**Glutamate dehydrogenase 1 mitochondrial (Glud1), Mesocricetus auratus**

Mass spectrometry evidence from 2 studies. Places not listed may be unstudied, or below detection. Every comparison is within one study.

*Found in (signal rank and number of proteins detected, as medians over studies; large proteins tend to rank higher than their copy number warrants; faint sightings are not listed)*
- inferior colliculus: #27 of 5000 (1 study)
- BHK-21 cells: #58 of 7000 (1 study)

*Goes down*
- 4 °C cold exposure vs 37 °C, in hamster BHK-21 fibroblast cells: 1.5x (n=4)